**TG 59:6**

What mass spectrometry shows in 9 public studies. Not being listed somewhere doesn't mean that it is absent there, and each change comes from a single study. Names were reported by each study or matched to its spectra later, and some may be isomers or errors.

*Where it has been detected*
* liver (Mus musculus) | 4 studies
* blood plasma (Homo sapiens) | 1 study
* Hep3B cells (Homo sapiens) | 1 study
* epididymal adipose tissue (Mus musculus) | 1 study
* skeletal muscle (Mus musculus) | 1 study
* inguinal adipose tissue (Mus musculus) | 1 study
* perigonadal adipose tissue (Mus musculus) | 1 study
* blood plasma (Rattus norvegicus) | 1 study